== Xylem sap proteome of I-2 resistant tomato (KG324) inoculated with Fusarium oxysporum f. sp. lycopersici (rows 1–143 of 287) ==

Plants of KG324, a transgenic tomato line carrying the I-2 resistance gene against Fusarium oxysporum f. sp. lycopersici race 2, were root-inoculated with the pathogen and their xylem sap collected two weeks later. In such R-gene-mediated resistance the fungus still colonizes the xylem vessels to some extent, but the plants do not develop wilt disease.

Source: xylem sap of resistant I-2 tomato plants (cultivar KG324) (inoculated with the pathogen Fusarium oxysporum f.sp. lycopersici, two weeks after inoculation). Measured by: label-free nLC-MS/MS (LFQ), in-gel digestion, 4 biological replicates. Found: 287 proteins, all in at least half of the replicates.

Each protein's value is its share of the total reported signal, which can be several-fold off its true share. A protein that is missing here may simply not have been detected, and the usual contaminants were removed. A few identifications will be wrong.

rank	id	name	abundance (%)	found_in
1	K4AUE2	Peroxidase	8.6	4/4
2	LOC101264237	Peptidase A1 domain-containing protein	5.1	4/4
3	K4DBB0	Uncharacterized protein	4.1	4/4
4	K4C145	Uncharacterized protein	4.1	4/4
5	K4BVR0	Uncharacterized protein	4	4/4
6	K4DG27	Uncharacterized protein	3.9	4/4
7	K4D338	Uncharacterized protein	3.6	4/4
8	TAP1	Suberization-associated anionic peroxidase 1	3.4	4/4
9	K4DGU7	Uncharacterized protein	2.9	4/4
10	K4DCX7	Uncharacterized protein	2.6	4/4
11	K4BBH7	Uncharacterized protein	2.4	4/4
12	K4BCJ4	Peroxidase	2.4	4/4
13	K4C131	Uncharacterized protein	2.3	4/4
14	K4BD63	Uncharacterized protein	2.2	4/4
15	Q944F3	Arabinosidase ARA-1	2	4/4
16	P69B	P69B protein	2	4/4
17	K4B033	Uncharacterized protein	2	4/4
18	K4D2M7	Uncharacterized protein	1.6	4/4
19	K4BUP8	Uncharacterized protein	1.5	4/4
20	K4CXC8	Uncharacterized protein	1.4	4/4
21	K4BVA5	Uncharacterized protein	1.4	4/4
22	TPM-1	Osmotin-like protein TPM-1	1.4	4/4
23	TBG5	Beta-galactosidase	1.3	4/4
24	K4D0Y5	Uncharacterized protein	1.3	4/4
25	K4ASJ6	Peroxidase	1.2	4/4
26	K4BVU1	Uncharacterized protein	1.1	4/4
27	K4B277	Peroxidase	1.1	4/4
28	K4D4J0	Pectinesterase	0.87	4/4
29	K4BUV9	Uncharacterized protein	0.86	4/4
30	K4CEV0	Uncharacterized protein	0.85	4/4
31	K4CVF8	Uncharacterized protein	0.79	4/4
32	K4CFF0	Peroxidase	0.76	4/4
33	PR-5x	Osmotin-like protein PR-5x	0.76	4/4
34	K4CPE5	Uncharacterized protein	0.71	4/4
35	EXLA1	Expansin-like protein	0.7	4/4
36	K4BEV1	Alpha-galactosidase	0.68	4/4
37	K4BG30	Peroxidase	0.67	4/4
38	LOC100500729	Alpha-mannosidase	0.65	4/4
39	K4D1H0	Uncharacterized protein	0.55	4/4
40	CHI3	Acidic 26 kDa endochitinase	0.54	4/4
41	K4CAA1	Peroxidase	0.53	4/4
42	PR1B1	Pathogenesis-related leaf protein 6	0.5	4/4
43	K4BTI7	Uncharacterized protein	0.49	4/4
44	K4AZ93	Uncharacterized protein	0.46	4/4
45	K4CGU8	Malate dehydrogenase	0.45	4/4
46	K4DCS5	Uncharacterized protein	0.39	4/4
47	K4C1C0	Peroxidase	0.39	4/4
48	K4AXG2	Uncharacterized protein	0.38	4/4
49	K4B267	Uncharacterized protein	0.37	4/4
50	K4CHJ1	Uncharacterized protein	0.35	4/4
51	K4B3H0	Uncharacterized protein	0.33	4/4
52	Rcr3	Cysteine protease	0.32	4/4
53	K4AX61	Uncharacterized protein	0.3	4/4
54	K4CUU2	Uncharacterized protein	0.3	4/4
55	K4BUF6	Uncharacterized protein	0.29	4/4
56	Q01412	Glucan endo-1,3-beta-glucosidase A	0.29	4/4
57	K4BDL3	Peroxidase	0.29	4/4
58	K4C8U3	Uncharacterized protein	0.29	4/4
59	K4BMB8	Uncharacterized protein	0.28	4/4
60	CYP-3	Cysteine proteinase 3	0.27	4/4
61	XTH3	Xyloglucan endotransglucosylase/hydrolase	0.26	4/4
62	TAP2	Suberization-associated anionic peroxidase 2	0.25	4/4
63	K4ASJ5	Peroxidase	0.25	4/4
64	C14	Low-temperature-induced cysteine proteinase	0.25	4/4
65	K4B0Q2	Uncharacterized protein	0.24	4/4
66	K4C1Q9	Peroxidase	0.24	4/4
67	LapN	Neutral leucine aminopeptidase, chloroplastic	0.23	4/4
68	K4CIQ4	Uncharacterized protein	0.23	4/4
69	Q08307	Polyphenol oxidase E, chloroplastic	0.22	4/4
70	K4CQF5	Uncharacterized protein	0.22	4/4
71	K4CQE1	Peroxidase	0.22	4/4
72	K4CNZ0	Uncharacterized protein	0.21	4/4
73	K4DI33	Uncharacterized protein	0.2	4/4
74	K4C5I8	Peroxidase	0.2	4/4
75	K4CNY6	Uncharacterized protein	0.2	4/4
76	K4B6X9	Uncharacterized protein	0.19	4/4
77	K4C9K1	Carboxypeptidase	0.19	4/4
78	K4CZD6	Uncharacterized protein	0.18	4/4
79	K4CVC3	Uncharacterized protein	0.17	4/4
80	K4BU57	Uncharacterized protein	0.17	4/4
81	K4BG34	Uncharacterized protein	0.16	4/4
82	LOC100529103	Beta-hexosaminidase	0.16	4/4
83	K4CMF9	Uncharacterized protein	0.15	4/4
84	SODCC.5/SODCC.1	Superoxide dismutase [Cu-Zn] 2	0.15	4/4
85	K4CBM5	Uncharacterized protein	0.14	4/4
86	K4BFF2	Xyloglucan endotransglucosylase/hydrolase	0.13	4/4
87	K4DBU6	Uncharacterized protein	0.13	4/4
88	K4BTH7	Peroxidase	0.13	4/4
89	K4BVZ8	Uncharacterized protein	0.13	4/4
90	K4AX84	Purple acid phosphatase	0.13	4/4
91	K4BAL4	Uncharacterized protein	0.13	4/4
92	K4AXP0	Uncharacterized protein	0.12	4/4
93	K4CA23	Peroxidase	0.12	4/4
94	K4CXN7	Uncharacterized protein	0.12	4/4
95	K4BY93	Alpha-galactosidase	0.12	4/4
96	K4D691	Uncharacterized protein	0.12	4/4
97	K4BCJ8	Patatin	0.12	4/4
98	PGH1	Enolase	0.12	4/4
99	CHI9	Basic 30 kDa endochitinase	0.12	4/4
100	K4D9N7	Uncharacterized protein	0.1	4/4
101	HSC-2	Heat shock cognate 70 kDa protein 2	0.1	4/4
102	K4BVN4	Uncharacterized protein	0.1	4/4
103	K4B6T2	Peroxidase	0.1	4/4
104	K4B1G1	Uncharacterized protein	0.096	4/4
105	K4BE45	Uncharacterized protein	0.094	4/4
106	K4BXU9	Purple acid phosphatase	0.09	4/4
107	K4CAY1	Uncharacterized protein	0.089	4/4
108	K4BNM2	Uncharacterized protein	0.089	4/4
109	K4D1T4	Uncharacterized protein	0.089	4/4
110	K4CAY2	Uncharacterized protein	0.088	4/4
111	CHI17	Acidic 27 kDa endochitinase	0.087	4/4
112	K4C8U4	Uncharacterized protein	0.086	4/4
113	K4BZT8	Uncharacterized protein	0.086	4/4
114	K4B143	Uncharacterized protein	0.085	4/4
115	K4CI69	Uncharacterized protein	0.081	4/4
116	FRK2	Fructokinase-2	0.078	4/4
117	K4CHA5	Uncharacterized protein	0.077	4/4
118	K4B8T1	Uncharacterized protein	0.074	4/4
119	K4CEI4	Pectinesterase	0.072	4/4
120	K4B2Y3	Uncharacterized protein	0.07	4/4
121	K4D1N6	Uncharacterized protein	0.07	4/4
122	K4CHZ2	Uncharacterized protein	0.069	4/4
123	K4BIG5	Uncharacterized protein	0.068	4/4
124	AFRR	Monodehydroascorbate reductase	0.067	4/4
125	SlArf	SlArf protein ( Xyl3protein )	0.066	4/4
126	Q01413	Glucan endo-1,3-beta-glucosidase B	0.066	4/4
127	K4BQE7	Uncharacterized protein	0.065	4/4
128	K4B9T4	Lactoylglutathione lyase	0.065	4/4
129	CHI14	Basic endochitinase	0.065	4/4
130	K4B9P3	Pectinesterase	0.063	4/4
131	K4D9N3	Carboxypeptidase	0.062	4/4
132	K4CNR8	Uncharacterized protein	0.061	4/4
133	K4CGA2	Uncharacterized protein	0.059	3/4
134	K4BXC1	Uncharacterized protein	0.058	4/4
135	K4BQ58	Uncharacterized protein	0.058	4/4
136	K4DC68	Purple acid phosphatase	0.057	4/4
137	K4DD79	Uncharacterized protein	0.055	4/4
138	K4BFN4	Uncharacterized protein	0.053	4/4
139	K4CP59	Uncharacterized protein	0.05	4/4
140	P32045	Pathogenesis-related protein P2	0.049	4/4
141	K4BDC7	Uncharacterized protein	0.049	4/4
142	K4D3L8	Uncharacterized protein	0.048	4/4
143	LeGAD2	Glutamate decarboxylase	0.047	4/4

Besides the usual peroxidases, aspartic protease and cell-wall enzymes, the osmotin-like PR-5x, TPM-1 and P69B subtilase rank among the more abundant proteins.